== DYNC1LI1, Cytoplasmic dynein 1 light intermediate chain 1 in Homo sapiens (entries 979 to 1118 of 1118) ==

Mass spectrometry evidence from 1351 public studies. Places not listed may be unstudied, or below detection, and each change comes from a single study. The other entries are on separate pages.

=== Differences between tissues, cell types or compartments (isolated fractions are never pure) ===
  liver sinusoidal endothelial cells vs hepatocytes [Homo sapiens]: 7.8-fold higher (n=3)
  MoVes vs small EVs [extracellular vesicles from human MDA-MB-231 breast cancer cells]: 3.1-fold lower (n=3)
  nucleus vs whole cell input [human neural stem cells]: 2.8-fold lower (n=4)
  nucleus vs cytosol [human neural stem cells]: 3.5-fold lower (n=4)
  hSYN1::dTomato+ neurons vs SOX2::EGFP+ progenitors at day 40 [Homo sapiens]: 1.8-fold higher (n=3)
  hSYN1::dTomato+ neurons vs SOX2::EGFP+ progenitors at day 60 [Homo sapiens]: 1.5-fold higher (n=3)
  hSYN1::dTomato+ neurons vs SOX2::EGFP+ progenitors at day 90 [Homo sapiens]: 1.3-fold higher (n=3)
  PC3 vs 22RV1 cells, both vehicle controls in full medium [Homo sapiens]: 3.2-fold higher (n=2)
  small membrane-bound remnants vs cell lysate [human SW480 colorectal cancer cells]: 2.6-fold higher (n=3)

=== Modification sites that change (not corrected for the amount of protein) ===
  K94 acetylation (Q9Y6G9): HDAC3 knockout with catalytically inactive HDAC3 vs wild type [human HAP1 cells]: 1.4-fold lower (n=3)
  S207 phosphorylation (Q9Y6G9): CRP-XL (10 µg/ml, 5 min) vs resting [washed blood platelets from healthy adult volunteers]: 1.4-fold higher (n=5)
  S207 phosphorylation (Q9Y6G9): MRTX1257 (24 h) vs DMSO [human NCI-H358 lung cancer cells]: 1.4-fold lower (n=4)
  S207 phosphorylation (Q9Y6G9): MRTX1257 (72 h) vs DMSO [human NCI-H358 lung cancer cells]: 1.5-fold lower (n=4)
  S207 phosphorylation (Q9Y6G9): lapatinib (24 h) vs DMSO [human OE19 oesophageal adenocarcinoma cells]: 2.1-fold lower (n=3)
  S207 phosphorylation (Q9Y6G9): cisplatin for 24 h vs untreated, V5 control cells [human OVCAR5 ovarian cancer cells]: 1.6-fold lower (n=4)
  S207 phosphorylation (Q9Y6G9): cisplatin for 24 h vs untreated, V5-CT45 cells [human OVCAR5 ovarian cancer cells]: 1.9-fold lower (n=4)
  S207 phosphorylation (Q9Y6G9): DYRK1B-SFB overexpression (doxycycline, 36 h) vs DYRK1B control line [human RPE1 epithelial cells]: 1.7-fold lower (n=2)
  S207 phosphorylation (Q9Y6G9): MRTX1257 (24 h) vs DMSO [human SW837 colorectal cancer cells]: 1.3-fold lower (n=4)
  S207 phosphorylation (Q9Y6G9): MRTX1257 (72 h) vs DMSO [human SW837 colorectal cancer cells]: 1.4-fold lower (n=4)
  S398 phosphorylation (Q9Y6G9): 30 min anti-IgM stimulation vs unstimulated, both with DMSO solvent [human BL-2 Burkitt lymphoma cells]: 3.4-fold lower (n=2)
  S398 phosphorylation (Q9Y6G9): 10% serum (10 min) vs untreated [human cardiac myocytes (HCM) in culture]: 2.5-fold lower (n=4)
  S398 phosphorylation (Q9Y6G9): MRTX1257 (24 h) vs DMSO [human MIA PaCa-2 pancreatic cancer cells]: 1.5-fold lower (n=4)
  S398 phosphorylation (Q9Y6G9): cisplatin for 24 h vs untreated, V5-CT45 cells [human OVCAR5 ovarian cancer cells]: quantified only in CT45 untreated (n=4)
  S398 phosphorylation (Q9Y6G9): USP7 inhibitor (2 h) vs untreated [human retinal pigment epithelial cells]: 1.3-fold higher (n=3)
  S398 phosphorylation (Q9Y6G9): okadaic acid vs untreated [human retinal pigment epithelial cells]: 1.4-fold higher (n=3)
  S398 phosphorylation (Q9Y6G9): DYRK1B-SFB overexpression (doxycycline, 36 h) vs DYRK1B control line [human RPE1 epithelial cells]: 1.8-fold lower (n=2)
  S398 phosphorylation (Q9Y6G9): 4 days vs 0 min of differentiation [human pluripotent stem cells differentiating into cerebral organoids]: 1.6-fold lower (n=4)
  S398 phosphorylation (Q9Y6G9): 8 days vs 0 min of differentiation [human pluripotent stem cells differentiating into cerebral organoids]: 1.6-fold lower (n=4)
  S398 phosphorylation (Q9Y6G9): LB-100 (4 µM, 12 h) vs untreated [human SW-480 colorectal adenocarcinoma cells]: 3-fold higher (n=4)
  S398 phosphorylation (Q9Y6G9): 10 µM ALGERNON (72 h) vs untreated [human U251 glioblastoma cells]: 1.7-fold higher (n=4)
  S405 phosphorylation (Q9Y6G9): 30 min anti-IgM stimulation vs unstimulated, both with DMSO solvent [human BL-2 Burkitt lymphoma cells]: 2.2-fold lower (n=2)
  S405 phosphorylation (Q9Y6G9): MRTX1257 (24 h) vs DMSO [human NCI-H358 lung cancer cells]: 1.6-fold higher (n=4)
  S405 phosphorylation (Q9Y6G9): MRTX1257 (72 h) vs DMSO [human NCI-H358 lung cancer cells]: 1.3-fold lower (n=4)
  S405 phosphorylation (Q9Y6G9): cisplatin for 24 h vs untreated, V5 control cells [human OVCAR5 ovarian cancer cells]: 2-fold lower (n=4)
  S405 phosphorylation (Q9Y6G9): cisplatin for 24 h vs untreated, V5-CT45 cells [human OVCAR5 ovarian cancer cells]: 2.2-fold lower (n=4)
  S405 phosphorylation (Q9Y6G9): vvDD-IL2 vaccinia virus infection vs mock [human PANC-1 pancreatic carcinoma cells]: 1.4-fold lower (n=4)
  S405 phosphorylation (Q9Y6G9): okadaic acid vs untreated [human retinal pigment epithelial cells]: 1.8-fold higher (n=3)
  S412 phosphorylation (Q9Y6G9): 30 min anti-IgM stimulation vs unstimulated, both with DMSO solvent [human BL-2 Burkitt lymphoma cells]: 1.4-fold higher (n=2)
  S414 phosphorylation (Q9Y6G9): 10% serum (10 min) vs untreated [human ML-1 cells]: 5.9-fold higher (n=4)
  S414 phosphorylation (Q9Y6G9): cisplatin for 24 h vs untreated, V5 control cells [human OVCAR5 ovarian cancer cells]: 2.2-fold lower (n=4)
  S421 phosphorylation (Q9Y6G9): hypoxia and glucose deprivation vs normoxia and glucose-replete [human 5637 bladder cancer cells]: 3.6-fold lower (n=3)
  S421 phosphorylation (Q9Y6G9): CRP-XL (10 µg/ml, 5 min) vs resting [washed blood platelets from healthy adult volunteers]: 1.6-fold lower (n=5)
  S421 phosphorylation (Q9Y6G9): Salmonella infection (30 min) vs uninfected [human HCT116 cells]: 2-fold lower (n=3)
  S421 phosphorylation (Q9Y6G9): Salmonella infection (2 h) vs uninfected [human HCT116 cells]: 2.4-fold lower (n=3)
  S421 phosphorylation (Q9Y6G9): glucagon vs vehicle [human hepatocellular carcinoma cells, phosphopeptide-enriched]: 1.6-fold lower (n=4)
  S421 phosphorylation (Q9Y6G9): MRTX1257 (24 h) vs DMSO [human MIA PaCa-2 pancreatic cancer cells]: 1.7-fold lower (n=4)
  S421 phosphorylation (Q9Y6G9): cisplatin for 24 h vs untreated, V5-CT45 cells [human OVCAR5 ovarian cancer cells]: 1.9-fold lower (n=4)
  S421 phosphorylation (Q9Y6G9): vvDD-IL2 vaccinia virus infection vs mock [human PANC-1 pancreatic carcinoma cells]: 1.5-fold lower (n=4)
  S421 phosphorylation (Q9Y6G9): okadaic acid vs untreated [human retinal pigment epithelial cells]: 1.9-fold higher (n=3)
  S421 phosphorylation (Q9Y6G9): SCF (8 min) vs untreated [human skin-derived mast cells cultured from skin]: 1.9-fold lower (n=3)
  S421 phosphorylation (Q9Y6G9): SCF (30 min) vs untreated [human skin-derived mast cells cultured from skin]: 1.9-fold lower (n=3)
  S421 phosphorylation (Q9Y6G9): SCF (8 min) vs untreated [human skin-derived mast cells cultured from foreskin tissue]: 1.9-fold lower (n=3)
  S421 phosphorylation (Q9Y6G9): SCF (30 min) vs untreated [human skin-derived mast cells cultured from foreskin tissue]: 1.9-fold lower (n=3)
  S421 phosphorylation (Q9Y6G9): 4 days vs 0 min of differentiation [human pluripotent stem cells differentiating into cerebral organoids]: 1.5-fold lower (n=4)
  S421 phosphorylation (Q9Y6G9): 8 days vs 0 min of differentiation [human pluripotent stem cells differentiating into cerebral organoids]: 1.5-fold lower (n=4)
  S421 phosphorylation (Q9Y6G9): LB-100 (4 µM, 12 h) vs untreated [human SW-480 colorectal adenocarcinoma cells]: 3.1-fold higher (n=4)
  S421 phosphorylation (Q9Y6G9): MRTX1257 (72 h) vs DMSO [human SW837 colorectal cancer cells]: 1.5-fold lower (n=4)
  S421 phosphorylation (Q9Y6G9): 10 µM ALGERNON (72 h) vs untreated [human U251 glioblastoma cells]: 1.9-fold higher (n=4)
  S487 phosphorylation (Q9Y6G9): 30 min anti-IgM stimulation vs unstimulated, both with DMSO solvent [human BL-2 Burkitt lymphoma cells]: 1.6-fold lower (n=2)
  S487 phosphorylation (Q9Y6G9): LB-100 (4 µM, 12 h) vs untreated [human SW-480 colorectal adenocarcinoma cells]: 1.9-fold higher (n=4)
  S510 phosphorylation (Q9Y6G9): SARS-CoV-2 infection (24 h) vs mock [human A549-ACE2 cells]: 3.9-fold higher (n=3)
  S510 phosphorylation (Q9Y6G9): 30 min anti-IgM stimulation vs unstimulated, both with DMSO solvent [human BL-2 Burkitt lymphoma cells]: 1.4-fold higher (n=2)
  S510 phosphorylation (Q9Y6G9): CRP-XL (10 µg/ml, 5 min) vs resting [washed blood platelets from healthy adult volunteers]: 3.1-fold higher (n=5)
  S510 phosphorylation (Q9Y6G9): MRTX1257 (24 h) vs DMSO [human NCI-H358 lung cancer cells]: 1.4-fold lower (n=4)
  S510 phosphorylation (Q9Y6G9): advanced heart failure vs non-failing control [left ventricle myocardium of adult humans]: 2-fold higher (n=8)
  S510 phosphorylation (Q9Y6G9): monkeypox virus infection (24 h) vs mock [human foreskin fibroblast HFF-1 cells]: 5.9-fold higher (n=5)
  S510 phosphorylation (Q9Y6G9): activation for 6 h vs unstimulated [human Jurkat T cells]: 4.8-fold higher (n=3)
  S510 phosphorylation (Q9Y6G9): activation for 18 h vs unstimulated [human Jurkat T cells]: 3.6-fold higher (n=3)
  S510 phosphorylation (Q9Y6G9): MRTX1257 (24 h) vs DMSO [human MIA PaCa-2 pancreatic cancer cells]: 1.4-fold lower (n=4)
  S510 phosphorylation (Q9Y6G9): cisplatin for 24 h vs untreated, V5 control cells [human OVCAR5 ovarian cancer cells]: 1.7-fold higher (n=4)
  S510 phosphorylation (Q9Y6G9): USP7 inhibitor (2 h) vs untreated [human retinal pigment epithelial cells]: 1.4-fold higher (n=3)
  S510 phosphorylation (Q9Y6G9): DYRK1B-SFB overexpression (doxycycline, 36 h) vs DYRK1B control line [human RPE1 epithelial cells]: 1.4-fold higher (n=2)
  S510 phosphorylation (Q9Y6G9): SCF (8 min) vs untreated [human skin-derived mast cells cultured from skin]: 3.1-fold higher (n=3)
  S510 phosphorylation (Q9Y6G9): SCF (30 min) vs untreated [human skin-derived mast cells cultured from skin]: 3.4-fold higher (n=3)
  S510 phosphorylation (Q9Y6G9): SCF (8 min) vs untreated [human skin-derived mast cells cultured from foreskin tissue]: 3.1-fold higher (n=3)
  S510 phosphorylation (Q9Y6G9): SCF (30 min) vs untreated [human skin-derived mast cells cultured from foreskin tissue]: 3.4-fold higher (n=3)
  S510 phosphorylation (Q9Y6G9): LB-100 (4 µM, 12 h) vs untreated [human SW-480 colorectal adenocarcinoma cells]: 1.8-fold higher (n=4)
  S516 phosphorylation (Q9Y6G9): hypoxia and glucose deprivation vs normoxia and glucose-replete [human 5637 bladder cancer cells]: 1.8-fold higher (n=3)
  S516 phosphorylation (Q9Y6G9): SARS-CoV-2 infection (24 h) vs mock [human A549-ACE2 cells]: 3.6-fold higher (n=3)
  S516 phosphorylation (Q9Y6G9): 30 min anti-IgM stimulation vs unstimulated, both with DMSO solvent [human BL-2 Burkitt lymphoma cells]: 1.5-fold higher (n=2)
  S516 phosphorylation (Q9Y6G9): CRP-XL (10 µg/ml, 5 min) vs resting [washed blood platelets from healthy adult volunteers]: 1.4-fold higher (n=5)
  S516 phosphorylation (Q9Y6G9): 10% serum (10 min) vs untreated [human BT-474 cells]: 130-fold higher (n=4)
  S516 phosphorylation (Q9Y6G9): VEGFA (15 min) vs untreated [human coronary artery endothelial cells in culture]: 4.4-fold higher (n=4)
  S516 phosphorylation (Q9Y6G9): MRTX1257 (24 h) vs DMSO [human NCI-H358 lung cancer cells]: 2-fold lower (n=4)
  S516 phosphorylation (Q9Y6G9): MRTX1257 (72 h) vs DMSO [human NCI-H358 lung cancer cells]: 2.4-fold lower (n=4)
  S516 phosphorylation (Q9Y6G9): advanced heart failure vs non-failing control [left ventricle myocardium of adult humans]: 4.3-fold higher (n=8)
  S516 phosphorylation (Q9Y6G9): monkeypox virus infection (12 h) vs mock [human foreskin fibroblast HFF-1 cells]: 2.5-fold higher (n=5)
  S516 phosphorylation (Q9Y6G9): monkeypox virus infection (24 h) vs mock [human foreskin fibroblast HFF-1 cells]: 6.8-fold higher (n=5)
  S516 phosphorylation (Q9Y6G9): activation for 15 min vs unstimulated [human Jurkat T cells]: 2.3-fold higher (n=3)
  S516 phosphorylation (Q9Y6G9): activation for 6 h vs unstimulated [human Jurkat T cells]: 3.5-fold higher (n=3)
  S516 phosphorylation (Q9Y6G9): activation for 18 h vs unstimulated [human Jurkat T cells]: 2.5-fold higher (n=3)
  S516 phosphorylation (Q9Y6G9): MRTX1257 (24 h) vs DMSO [human MIA PaCa-2 pancreatic cancer cells]: 1.5-fold lower (n=4)
  S516 phosphorylation (Q9Y6G9): lapatinib (24 h) vs DMSO [human OE19 oesophageal adenocarcinoma cells]: 2.5-fold lower (n=3)
  S516 phosphorylation (Q9Y6G9): USP7 inhibitor (2 h) vs untreated [human retinal pigment epithelial cells]: 2.6-fold higher (n=3)
  S516 phosphorylation (Q9Y6G9): USP7 inhibitor (4 h) vs untreated [human retinal pigment epithelial cells]: 2.6-fold higher (n=2)
  S516 phosphorylation (Q9Y6G9): okadaic acid vs untreated [human retinal pigment epithelial cells]: 2.8-fold higher (n=3)
  S516 phosphorylation (Q9Y6G9): differentiated adipocytes (solvent) vs preadipocytes [differentiated human SGBS adipocytes at day 12 vs human SGBS preadipocytes]: 2.7-fold lower (n=4)
  S516 phosphorylation (Q9Y6G9): SCF (8 min) vs untreated [human skin-derived mast cells cultured from skin]: 8.2-fold higher (n=3)
  S516 phosphorylation (Q9Y6G9): SCF (30 min) vs untreated [human skin-derived mast cells cultured from skin]: 16-fold higher (n=3)
  S516 phosphorylation (Q9Y6G9): SCF (8 min) vs untreated [human skin-derived mast cells cultured from foreskin tissue]: 10-fold higher (n=3)
  S516 phosphorylation (Q9Y6G9): SCF (30 min) vs untreated [human skin-derived mast cells cultured from foreskin tissue]: 16-fold higher (n=3)
  S516 phosphorylation (Q9Y6G9): LB-100 (4 µM, 12 h) vs untreated [human SW-480 colorectal adenocarcinoma cells]: 7-fold higher (n=4)
  S516 phosphorylation (Q9Y6G9): lipid-tethered Siglec-9 glycopolypeptide vs vehicle, both with LPS for 5 min [CMAS knockout THP-1 macrophages stimulated with LPS]: 1.8-fold higher (n=3)
  T213 phosphorylation (Q9Y6G9): 10% serum (10 min) vs untreated [human HaCaT cells]: 7.6-fold higher (n=4)
  T408 phosphorylation (Q9Y6G9): vvDD-IL2 vaccinia virus infection vs mock [human PANC-1 pancreatic carcinoma cells]: 1.4-fold lower (n=4)
  T508 phosphorylation (Q9Y6G9): 2 µM rosiglitazone vs solvent control [differentiated human SGBS adipocytes at day 12]: 2.6-fold lower (n=4)
  T508 phosphorylation (Q9Y6G9): differentiated adipocytes (solvent) vs preadipocytes [differentiated human SGBS adipocytes at day 12 vs human SGBS preadipocytes]: 4.3-fold lower (n=4)
  T512 phosphorylation (Q9Y6G9): trametinib (1 µM, 2 h) vs DMSO [human WM239a melanoma cells stably expressing BRAF V600E]: 4.5-fold lower (n=4)
  T513 phosphorylation (Q9Y6G9): hypoxia and glucose deprivation vs normoxia and glucose-replete [human 5637 bladder cancer cells]: 3.2-fold higher (n=3)
  T513 phosphorylation (Q9Y6G9): SARS-CoV-2 infection (24 h) vs mock [human A549-ACE2 cells]: 15-fold higher (n=3)
  T513 phosphorylation (Q9Y6G9): RICTOR shRNA vs scrambled shRNA, both not irradiated [human ACHN kidney cancer cells with RICTOR shRNA vs human ACHN kidney cancer cells with scrambled shRNA]: 4-fold higher (n=4)
  T513 phosphorylation (Q9Y6G9): RICTOR shRNA vs scrambled shRNA, both after ionizing irradiation [human ACHN kidney cancer cells with RICTOR shRNA vs human ACHN kidney cancer cells with scrambled shRNA]: 4.7-fold higher (n=4)
  T513 phosphorylation (Q9Y6G9): 30 min anti-IgM stimulation vs unstimulated, both with DMSO solvent [human BL-2 Burkitt lymphoma cells]: 1.3-fold higher (n=2)
  T513 phosphorylation (Q9Y6G9): 10% serum (10 min) vs untreated [human BT-474 cells]: 20-fold higher (n=4)
  T513 phosphorylation (Q9Y6G9): 10% serum (10 min) vs untreated [human cardiac myocytes (HCM) in culture]: 5.3-fold higher (n=4)
  T513 phosphorylation (Q9Y6G9): Salmonella infection (30 min) vs uninfected [human HCT116 cells]: 5.2-fold higher (n=3)
  T513 phosphorylation (Q9Y6G9): Salmonella infection (2 h) vs uninfected [human HCT116 cells]: 2.9-fold higher (n=3)
  T513 phosphorylation (Q9Y6G9): Salmonella infection for 2 h vs 30 min [human HCT116 cells]: 1.7-fold lower (n=3)
  T513 phosphorylation (Q9Y6G9): monkeypox virus infection (12 h) vs mock [human foreskin fibroblast HFF-1 cells]: 3.2-fold higher (n=5)
  T513 phosphorylation (Q9Y6G9): monkeypox virus infection (24 h) vs mock [human foreskin fibroblast HFF-1 cells]: 11-fold higher (n=5)
  T513 phosphorylation (Q9Y6G9): activation for 6 h vs unstimulated [human Jurkat T cells]: 4.5-fold higher (n=3)
  T513 phosphorylation (Q9Y6G9): activation for 18 h vs unstimulated [human Jurkat T cells]: 4.6-fold higher (n=3)
  T513 phosphorylation (Q9Y6G9): z-VAD-FMK added to carfilzomib vs carfilzomib alone [human MM.1S multiple myeloma cells]: 2.6-fold higher (n=3)
  T513 phosphorylation (Q9Y6G9): cisplatin for 24 h vs untreated, V5 control cells [human OVCAR5 ovarian cancer cells]: 3.1-fold higher (n=4)
  T513 phosphorylation (Q9Y6G9): cisplatin for 24 h vs untreated, V5-CT45 cells [human OVCAR5 ovarian cancer cells]: 5.5-fold higher (n=4)
  T513 phosphorylation (Q9Y6G9): USP7 inhibitor (2 h) vs untreated [human retinal pigment epithelial cells]: 2.3-fold higher (n=3)
  T513 phosphorylation (Q9Y6G9): USP7 inhibitor (4 h) vs untreated [human retinal pigment epithelial cells]: 2.2-fold higher (n=2)
  T513 phosphorylation (Q9Y6G9): okadaic acid vs untreated [human retinal pigment epithelial cells]: 2.3-fold higher (n=3)
  T513 phosphorylation (Q9Y6G9): SCF (8 min) vs untreated [human skin-derived mast cells cultured from skin]: quantified only in SCF 8 min (n=3)
  T513 phosphorylation (Q9Y6G9): SCF (30 min) vs untreated [human skin-derived mast cells cultured from skin]: quantified only in SCF 30 min (n=3)
  T513 phosphorylation (Q9Y6G9): SCF (8 min) vs untreated [human skin-derived mast cells cultured from foreskin tissue]: quantified only in SCF 8 min (n=3)
  T513 phosphorylation (Q9Y6G9): SCF (30 min) vs untreated [human skin-derived mast cells cultured from foreskin tissue]: quantified only in SCF 30 min (n=3)
  T513 phosphorylation (Q9Y6G9): LB-100 (4 µM, 12 h) vs untreated [human SW-480 colorectal adenocarcinoma cells]: 5.8-fold higher (n=4)
  T513 phosphorylation (Q9Y6G9): thapsigargin (1 h) vs DMSO control [human U2OS cells]: 3.4-fold higher (n=4)
  T513 phosphorylation (Q9Y6G9): thapsigargin with PERK inhibitor (2 h) vs thapsigargin alone (1 h) [human U2OS cells]: 3.6-fold lower (n=4)
  T513 phosphorylation (Q9Y6G9): trametinib (1 µM, 2 h) vs DMSO [human WM239a melanoma cells stably expressing BRAF V600E]: 6.9-fold lower (n=4)
  T515 phosphorylation (Q9Y6G9): 10% serum (10 min) vs untreated [human BT-474 cells]: 87-fold higher (n=4)
  T515 phosphorylation (Q9Y6G9): 10% serum (10 min) vs untreated [human cardiac myocytes (HCM) in culture]: 5.3-fold higher (n=4)
  T515 phosphorylation (Q9Y6G9): 10% serum (10 min) vs untreated [human DLD-1 cells]: 30-fold lower (n=4)
  T515 phosphorylation (Q9Y6G9): Salmonella infection (2 h) vs uninfected [human HCT116 cells]: 1.6-fold higher (n=3)